# Membrane-spanning 4-domains subfamily A member 3 (MS4A3) in Homo sapiens [Q96HJ5]

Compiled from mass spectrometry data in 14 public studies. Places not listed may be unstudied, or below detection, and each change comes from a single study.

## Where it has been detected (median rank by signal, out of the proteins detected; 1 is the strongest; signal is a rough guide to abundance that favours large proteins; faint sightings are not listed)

- blood neutrophils	no. 520 of 3800 (3 studies, 350 to 760)
- neutrophils	no. 1000 of 3000 (2 studies, 370 to 1700)
- peripheral blood AML blasts	no. 1500 of 5500 (1 study)
- low-density neutrophils	no. 1900 of 3200 (1 study)
- MV4-11 cells	no. 2800 of 6000 (2 studies, 1000 to 4600)
- OCI-AML3 cells	no. 2000 of 2900 (1 study)
- peripheral blood leukemia cells	no. 3200 of 5600 (3 studies, 2300 to 3300)
- K562 cells	no. 4500 of 7900 (2 studies, 3200 to 5700)

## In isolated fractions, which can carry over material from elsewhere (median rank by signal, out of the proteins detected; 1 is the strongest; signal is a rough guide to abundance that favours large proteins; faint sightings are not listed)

- wound fluid, peptide fraction (<30 kDa filtrate)	no. 110 of 840 (1 study)

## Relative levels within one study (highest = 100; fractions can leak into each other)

- Kupffer cells 100

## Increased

- imatinib-resistant ImR vs parental K562, both drug-free — human K562 chronic myeloid leukemia cells and their imatinib-resistant derivative ImR — 1.5x (n=4)